Title: Fatty acid binding protein, isoform B (fabp), Drosophila melanogaster

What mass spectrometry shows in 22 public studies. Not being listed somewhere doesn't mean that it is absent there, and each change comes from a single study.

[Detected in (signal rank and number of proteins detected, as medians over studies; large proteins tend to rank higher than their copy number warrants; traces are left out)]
- larva [#16 of 5100 (2 studies, 3 to 29)]
- prepupa [#22 of 6900 (1 study)]
- head [#45 of 5300 (3 studies, 21 to 97)]
- S2 cells [#31 of 1400 (1 study)]
- testis [#79 of 5700 (1 study)]
- whole body [#65 of 3100 (3 studies, 41 to 150)]
- S2 cells (Drosophila melanogaster with Cricket paralysis virus) [#32 of 750 (2 studies, 22 to 42)]
- midgut [#51 of 1400 (3 studies, 43 to 100)]
- embryo [#95 of 1600 (1 study)]
- flight muscle [#140 of 2200 (1 study)]
- S2R+ cells [#360 of 4200 (1 study)]
- male accessory gland [#380 of 1500 (1 study)]
- trachea [#440 of 700 (1 study)]
- female reproductive tract [#990 of 1700 (1 study)]

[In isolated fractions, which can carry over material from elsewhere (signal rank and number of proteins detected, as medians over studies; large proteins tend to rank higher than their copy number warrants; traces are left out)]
- L2-4 cells, cytoplasm [#4 of 3300 (1 study)]
- L2-4 cells, membranes [#7 of 3900 (1 study)]
- L2-4 cells, soluble nuclear extract [#7 of 3800 (1 study)]
- L2-4 cells, chromatin [#15 of 3400 (1 study)]
- brain, mitochondria [#35 of 2000 (1 study)]
- L2-4 cells, final pellet [#130 of 3300 (1 study)]

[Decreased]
- Lsp2 knockdown vs control [Drosophila melanogaster prepupae]: 1.5× (n=6)
- Fl(2)d knockdown vs lacZ control knockdown [Drosophila S2R+ cells]: 1.9× (n=4)

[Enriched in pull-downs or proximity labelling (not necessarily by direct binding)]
- cytosolic V5-TurboID vs lacZ without TurboID [NeutrAvidin pull-downs of biotinylated proteins from fat body of Drosophila melanogaster larvae 0 h after wing imaginal disc ablation]: 4.9× (n=3)
- cytosolic V5-TurboID vs lacZ without TurboID [NeutrAvidin pull-downs of biotinylated proteins from fat body of non-ablated Drosophila melanogaster larvae, sampled at the 0 h time point]: quantified only in cytosolic V5-TurboID (n=3)
- dSTING-MiniTurbo pull-down vs EGFP control [streptavidin pull-downs of biotinylated proteins from Drosophila S2 cells]: 3.9× (n=6)

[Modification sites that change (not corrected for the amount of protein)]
- K77 SUMOylation (diGly remnant on lysine) (Q8INK2): 6xHis-SUMO-TR pull-down vs wild-type control pull-down [ovaries of adult Drosophila melanogaster, Ni-affinity purified and K-GG enriched]: quantified only in His-SUMO (n=3)